CCP1 (Note:Similar to CCP1 Cytochrome c peroxidase, mitochondrial (Yarrowia lipolytica (strain CLIB 122 / E 150))) in Yarrowia lipolytica

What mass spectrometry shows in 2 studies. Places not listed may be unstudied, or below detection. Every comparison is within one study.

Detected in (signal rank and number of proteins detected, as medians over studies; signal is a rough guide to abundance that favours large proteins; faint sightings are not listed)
cultured cells: #230 of 4300 (2 studies, 210 to 260)

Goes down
29 h vs 8 h, in Yarrowia lipolytica W29 cells in a time-course culture: 1.3x (n=2)
50 h vs 8 h, in Yarrowia lipolytica W29 cells in a time-course culture: 1.5x (n=3)